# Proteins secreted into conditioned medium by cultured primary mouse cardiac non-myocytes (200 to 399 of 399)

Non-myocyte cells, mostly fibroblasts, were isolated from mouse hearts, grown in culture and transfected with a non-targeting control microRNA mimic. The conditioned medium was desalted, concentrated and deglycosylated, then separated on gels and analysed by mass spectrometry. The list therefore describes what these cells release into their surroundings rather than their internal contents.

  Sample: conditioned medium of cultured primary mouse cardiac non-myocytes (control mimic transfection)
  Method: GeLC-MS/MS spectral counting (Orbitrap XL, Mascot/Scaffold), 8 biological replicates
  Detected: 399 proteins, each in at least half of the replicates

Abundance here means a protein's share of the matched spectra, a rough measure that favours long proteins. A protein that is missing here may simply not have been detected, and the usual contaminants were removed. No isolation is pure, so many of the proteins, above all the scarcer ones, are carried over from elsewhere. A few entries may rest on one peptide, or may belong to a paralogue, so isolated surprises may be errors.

gene	accession	name	amount (ppm)	seen in
Tfpi	O54819	Tissue factor pathway inhibitor	500	8/8
PSMB5	Q32KL2	Proteasome subunit beta type-5	500	5/8
Mfap4	Q9D1H9	Microfibril-associated glycoprotein 4	470	8/8
Gpc4	P51655	Glypican-4	470	8/8
Col8a1	Q00780	Collagen alpha-1(VIII) chain	460	7/8
YWHAQ	Q3SZI4	14-3-3 protein theta	460	7/8
Npc2	Q9Z0J0	NPC intracellular cholesterol transporter 2	460	7/8
RBP1	P09455	Retinol-binding protein 1	450	7/8
Serpini1	O35684	Neuroserpin	450	8/8
Pros1	Q08761	Vitamin K-dependent protein S	440	7/8
UBE2N	Q0P5K3	Ubiquitin-conjugating enzyme E2 N	440	8/8
SPTAN1	Q13813	Spectrin alpha chain, non-erythrocytic 1	440	7/8
B4GALT5	O43286	Beta-1,4-galactosyltransferase 5	440	8/8
Man2b1	O09159	Lysosomal alpha-mannosidase	440	8/8
Myh9	Q8VDD5	Myosin-9	430	4/8
MDH1	Q3T145	Malate dehydrogenase, cytoplasmic	420	7/8
Ftl1	P29391	Ferritin light chain 1	420	8/8
Cx3cl1	O35188	Fractalkine	420	8/8
TIMP3	P79121	Metalloproteinase inhibitor 3	420	6/8
Serpinb6	Q60854	Serpin B6	410	7/8
Lxn	P70202	Latexin	400	7/8
Ctsa	P16675	Lysosomal protective protein	400	7/8
PSMB3	P33672	Proteasome subunit beta type-3	400	6/8
Wdr1	O88342	WD repeat-containing protein 1	400	8/8
Gsto1	O09131	Glutathione S-transferase omega-1	400	7/8
Clic1	Q9Z1Q5	Chloride intracellular channel protein 1	400	6/8
ATP6AP1	Q15904	V-type proton ATPase subunit S1	390	7/8
FSTL3	Q1LZB9	Follistatin-related protein 3	390	8/8
Mfap5	Q9QZJ6	Microfibrillar-associated protein 5	390	7/8
GDF6	Q6KF10	Growth/differentiation factor 6	380	6/8
PSMA3	Q58DU5	Proteasome subunit alpha type-3	380	6/8
PSMB4	Q3T108	Proteasome subunit beta type-4	380	6/8
Erp29	P57759	Endoplasmic reticulum resident protein 29	380	6/8
Gas6	Q61592	Growth arrest-specific protein 6	380	8/8
ANXA5	P81287	Annexin A5	380	7/8
Cfb	P04186	Complement factor B	370	6/8
Fkbp10	Q61576	Peptidyl-prolyl cis-trans isomerase FKBP10	370	8/8
Epdr1	Q99M71	Mammalian ependymin-related protein 1	370	7/8
Htra1	Q9R118	Serine protease HTRA1	370	8/8
PSMB1	Q2TBX6	Proteasome subunit beta type-1	370	7/8
Tkt	P40142	Transketolase	360	8/8
COMP/THBS4	P35445	Cartilage oligomeric matrix protein	360	8/8
Gstm1/Gstm2	P10649	Glutathione S-transferase Mu 1	360	6/8
Tpt1	P63028	Translationally-controlled tumor protein	350	6/8
HSPB1	P15991	Heat shock protein beta-1	350	7/8
Psap	Q61207	Prosaposin	350	7/8
RPS18	Q3T0R1	Small ribosomal subunit protein uS13	350	5/8
RPS12	Q76I81	Small ribosomal subunit protein eS12	340	7/8
Vat1	Q62465	Synaptic vesicle membrane protein VAT-1 homolog	340	5/8
Rnaset2	RNT2_MOUSE	Ribonuclease T2	340	7/8
PCBP1	Q5E9A3	Poly(rC)-binding protein 1	340	5/8
Sfrp1	Q8C4U3	Secreted frizzled-related protein 1	340	6/8
Matn2	O08746	Matrilin-2	340	5/8
Cant1	Q8VCF1	Soluble calcium-activated nucleotidase 1	340	7/8
THBS2	Q95116	Thrombospondin-2	330	4/8
Gsta4	P24472	Glutathione S-transferase A4	330	7/8
Ttn	A2ASS6	Titin	320	6/8
Ywhab	Q9CQV8	14-3-3 protein beta/alpha	310	7/8
C1qc	Q02105	Complement C1q subcomponent subunit C	310	6/8
ABHD14B	A7YY28	Putative protein-lysine deacylase ABHD14B	310	7/8
Serpinb1a	Q9D154	Leukocyte elastase inhibitor A	310	7/8
Txnrd1	Q9JMH6	Thioredoxin reductase 1, cytoplasmic	310	6/8
MYL12A/MYL12B	P19105	Myosin regulatory light chain 12A	310	7/8
CLTC	P49951	Clathrin heavy chain 1	310	6/8
Sod2	P09671	Superoxide dismutase [Mn], mitochondrial	300	6/8
Wisp2	WISP2_MOUSE	WNT1-inducible-signaling pathway protein 2	300	6/8
Txn	P10639	Thioredoxin	300	6/8
ANXA1	P04083	Annexin A1	290	5/8
Qpct	Q9CYK2	Glutaminyl-peptide cyclotransferase	290	7/8
SUMO2/SUMO3	P61955	Small ubiquitin-related modifier 2	290	7/8
Ifi30	Q9ESY9	Gamma-interferon-inducible lysosomal thiol reductase	290	8/8
Fam3c	Q91VU0	Protein FAM3C	290	7/8
Septin10/Septin7	Q8C650	Septin-10	290	6/8
RPS16	Q3T0X6	Small ribosomal subunit protein uS9	290	6/8
PARK7	Q5E946	Parkinson disease protein 7 homolog	290	6/8
EEF1B	Q5E983	Elongation factor 1-beta	280	7/8
GLUD1	P00366	Glutamate dehydrogenase 1, mitochondrial	280	4/8
PSMA5	Q5E987	Proteasome subunit alpha type-5	280	6/8
HMOX1	Q5E9F2	Heme oxygenase 1	280	8/8
Ogn	Q62000	Mimecan	270	6/8
Atrx	Q61687	Transcriptional regulator ATRX	270	6/8
Psmb6	Q60692	Proteasome subunit beta type-6	270	7/8
Gpx3	P46412	Glutathione peroxidase 3	270	5/8
NME1-1/NME1-2/NME2	P52174	Nucleoside diphosphate kinase A 1	270	6/8
Mtpn	P62774	Myotrophin	270	7/8
Hspe1	Q64433	10 kDa heat shock protein, mitochondrial	270	6/8
MGP	P08493	Matrix Gla protein	260	7/8
IKBKB	Q95KV0	Inhibitor of nuclear factor kappa-B kinase subunit beta	260	6/8
Prdx3	P20108	Thioredoxin-dependent peroxide reductase, mitochondrial	260	6/8
HSPA4	P34932	Heat shock 70 kDa protein 4	260	4/8
Lcn2	P11672	Neutrophil gelatinase-associated lipocalin	260	6/8
Rplp0	P14869	Large ribosomal subunit protein uL10	260	4/8
GSTP1	P46424	Glutathione S-transferase P	250	6/8
PSMA2	Q3T0Y5	Proteasome subunit alpha type-2	250	6/8
Blvrb	Q923D2	Flavin reductase (NADPH)	240	6/8
FRZB	Q95117	Secreted frizzled-related protein 3	240	5/8
HSPA2	Q9TUG3	Heat shock-related 70 kDa protein 2	240	7/8
BMPER	Q8N8U9	BMP-binding endothelial regulator protein	240	7/8
RAB11A	Q2TA29	Ras-related protein Rab-11A	230	5/8
TGFB2	P21214	Transforming growth factor beta-2 proprotein	230	5/8
PAFAH1B2P68402	P68401	Platelet-activating factor acetylhydrolase IB subunit alpha2	230	6/8
Tln1	P26039	Talin-1	230	5/8
HNRNPA2B1	Q2HJ60	Heterogeneous nuclear ribonucleoproteins A2/B1	230	5/8
GSR	A2TIL1	Glutathione reductase, mitochondrial	230	5/8
Neo1	P97798	Neogenin	230	5/8
PSMA4	Q3ZCK9	Proteasome subunit alpha type-4	220	5/8
Dld	O08749	Dihydrolipoyl dehydrogenase, mitochondrial	220	6/8
CAPZB	P79136	F-actin-capping protein subunit beta	220	6/8
Mmp10/Mmp3	P07152	Stromelysin-2	220	6/8
Hint1	P70349	Adenosine 5'-monophosphoramidase HINT1	220	6/8
MIF	P14174	Macrophage migration inhibitory factor	220	6/8
PSMA1	Q3T0X5	Proteasome subunit alpha type-1	220	6/8
SPTBN1	Q01082	Spectrin beta chain, non-erythrocytic 1	220	4/8
RPL30	Q3T0D5	Large ribosomal subunit protein eL30	220	5/8
S100A6	P06703	Protein S100-A6	220	5/8
CNPY2	Q9Y2B0	Protein canopy homolog 2	220	5/8
PSMB2	Q5E9K0	Proteasome subunit beta type-2	220	6/8
Npepps	Q11011	Puromycin-sensitive aminopeptidase	210	6/8
D17Wsu104e	CS010_MOUSE	UPF0556 protein C19orf10 homolog	210	5/8
Hrsp12	UK114_MOUSE	Ribonuclease UK114	210	6/8
H2AC1/H2AC4/H2AC6/…	Q96QV6	Histone H2A type 1-A	210	6/8
Ppid	Q9CR16	Peptidyl-prolyl cis-trans isomerase D	210	5/8
Uba1	Q02053	Ubiquitin-like modifier-activating enzyme 1	210	5/8
LOXL1	Q95L39	Lysyl oxidase homolog 1	200	5/8
CAP1	Q3SYV4	Adenylyl cyclase-associated protein 1	200	5/8
Mmp12	P34960	Macrophage metalloelastase	200	6/8
CLSTN1	O94985	Calsyntenin-1	200	5/8
AK1	P00570	Adenylate kinase isoenzyme 1	200	5/8
Bax	Q07813	Apoptosis regulator BAX	200	5/8
VBP1	Q2TBX2	Prefoldin subunit 3	190	7/8
CXCL12	O62657	Stromal cell-derived factor 1	190	6/8
Glo1	Q9CPU0	Lactoylglutathione lyase	190	5/8
Arpc3	Q9JM76	Actin-related protein 2/3 complex subunit 3	180	5/8
P62803	P62803	Histone H4	180	5/8
PSMA7L	Q4R7D9	Proteasome subunit alpha type-7-like	180	5/8
ARPC2	Q3MHR7	Actin-related protein 2/3 complex subunit 2	180	5/8
LTBP2	Q28019	Latent-transforming growth factor beta-binding protein 2	170	4/8
ALDH1A2	O94788	Retinal dehydrogenase 2	170	4/8
Cxcl5	P50228	C-X-C motif chemokine 5	170	5/8
Mrc2	Q64449	C-type mannose receptor 2	170	4/8
TSHZ1	Q6ZSZ6	Teashirt homolog 1	160	5/8
TSN	Q08DM8	Translin	160	4/8
CYGB	Q8WWM9	Cytoglobin	160	4/8
DSTN	Q5E9D5	Destrin	160	4/8
ITGA5	P08648	Integrin alpha-5	160	4/8
Minpp1	Q9Z2L6	Multiple inositol polyphosphate phosphatase 1	160	4/8
Fah	P35505	Fumarylacetoacetase	150	5/8
RPL10A	Q5E9E6	Large ribosomal subunit protein uL1	150	4/8
S100A4	P35466	Protein S100-A4	150	5/8
Axl	Q00993	Tyrosine-protein kinase receptor UFO	150	4/8
Me1	P06801	NADP-dependent malic enzyme	150	4/8
RPS4X	Q76N24	Small ribosomal subunit protein eS4	150	5/8
SEPTIN2	Q2NKY7	Septin-2	150	4/8
Igfbp6	P47880	Insulin-like growth factor-binding protein 6	140	4/8
DDX39A/DDX39B	O00148	ATP-dependent RNA helicase DDX39A	140	5/8
Eppk1	Q8R0W0	Epiplakin	140	5/8
Akr1b1	P45376	Aldo-keto reductase family 1 member B1	140	4/8
YL021_MOUSE	YL021_MOUSE	Uncharacterized protein ENSP00000372125 homolog	140	5/8
RPS28	Q56JX6	Small ribosomal subunit protein eS28	140	5/8
Ckb	Q04447	Creatine kinase B-type	130	5/8
PAFAH1B3	Q29460	Platelet-activating factor acetylhydrolase IB subunit alpha1	130	5/8
RAB6A/RAB6B/RAB39A	P20340	Ras-related protein Rab-6A	130	4/8
AGA	P20933	N(4)-(beta-N-acetylglucosaminyl)-L-asparaginase	130	4/8
CLIC4	Q9XSA7	Chloride intracellular channel protein 4	130	4/8
ADAMTSL2	Q86TH1	ADAMTS-like protein 2	130	4/8
Col14a1	Q80X19	Collagen alpha-1(XIV) chain	130	4/8
SH2D3C	Q8N5H7	SH2 domain-containing protein 3C	130	4/8
Sema3d	Q8BH34	Semaphorin-3D	130	4/8
Blmh	Q8R016	Bleomycin hydrolase	120	4/8
PDCD5	Q2HJH9	Programmed cell death protein 5	120	4/8
Dbi	P31786	Acyl-CoA-binding protein	120	4/8
Esd	Q9R0P3	S-formylglutathione hydrolase	120	4/8
Smoc2	Q8CD91	SPARC-related modular calcium-binding protein 2	110	5/8
ADSS2	A7MBG0	Adenylosuccinate synthetase isozyme 2	110	4/8
C1qb	P14106	Complement C1q subcomponent subunit B	110	4/8
H2BC1/H2BC3/H2BC4/…	Q96A08	Histone H2B type 1-A	110	4/8
VPS26A	Q0VD53	Vacuolar protein sorting-associated protein 26A	110	4/8
Gapdhs/Gapdh	Q64467	Glyceraldehyde-3-phosphate dehydrogenase, testis-specific	110	4/8
Lrp1	Q91ZX7	Prolow-density lipoprotein receptor-related protein 1	110	4/8
CSTB	Q862Z5	Cystatin-B	110	4/8
Sh3rf2	Q8BZT2	E3 ubiquitin-protein ligase SH3RF2	100	5/8
Fdps	Q920E5	Farnesyl pyrophosphate synthase	100	4/8
Rnf181	Q9CY62	E3 ubiquitin-protein ligase RNF181	100	4/8
ANGPTL2/ANGPTL6	Q9UKU9	Angiopoietin-related protein 2	100	4/8
Scube2	Q9JJS0	Signal peptide, CUB and EGF-like domain-containing protein 2	100	5/8
KATNAL2	Q8IYT4	Katanin p60 ATPase-containing subunit A-like 2	98	4/8
Egfr	Q01279	Epidermal growth factor receptor	97	4/8
Agrn	A2ASQ1	Agrin	97	5/8
FUCA1	Q2KIM0	Tissue alpha-L-fucosidase	96	4/8
Naca	P70670	Nascent polypeptide-associated complex subunit alpha, muscle-specific form	96	4/8
GPX7	A6QLY2	Glutathione peroxidase 7	94	4/8
Mmp19	Q9JHI0	Matrix metalloproteinase-19	94	4/8
PEPD	P12955	Xaa-Pro dipeptidase	92	4/8
RPLP2	P42899	Large ribosomal subunit protein P2	91	4/8
ATOX1	Q3T0E0	Copper transport protein ATOX1	80	4/8
Adamts2	Q8C9W3	A disintegrin and metalloproteinase with thrombospondin motifs 2	75	4/8
Gns	Q8BFR4	N-acetylglucosamine-6-sulfatase	74	4/8
TXNL1	O43396	Thioredoxin-like protein 1	73	4/8
Ncl	P09405	Nucleolin	71	4/8
Pol	P11369	LINE-1 retrotransposable element ORF2 protein	67	4/8